Title: Drosophila melanogaster Dmel\CG1941, Acyltransferase [Q7JYK2]

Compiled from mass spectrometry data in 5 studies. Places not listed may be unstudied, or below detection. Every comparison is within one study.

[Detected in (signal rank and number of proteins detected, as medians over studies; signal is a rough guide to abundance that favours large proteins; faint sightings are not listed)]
- midgut | rank 1100 of 1900 (2 studies, 780 to 1400)

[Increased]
- heterozygous atg2 mutation vs mtDNA mutator alone — whole third instar Drosophila melanogaster larvae — 2.6× (n=4)
- heterozygous dilp1 mutation vs mtDNA mutator alone — whole third instar Drosophila melanogaster larvae — 2.3× (n=4)
- heterozygous tim14 mutation vs mtDNA mutator alone — whole third instar Drosophila melanogaster larvae — 2.8× (n=4)

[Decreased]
- P. entomophila infection (16 h) vs uninfected — dissected guts of adult female Drosophila melanogaster — 1.8× (n=5)
- salm knockdown vs wild type — indirect flight muscles of adult Drosophila melanogaster — 2.1× (n=2)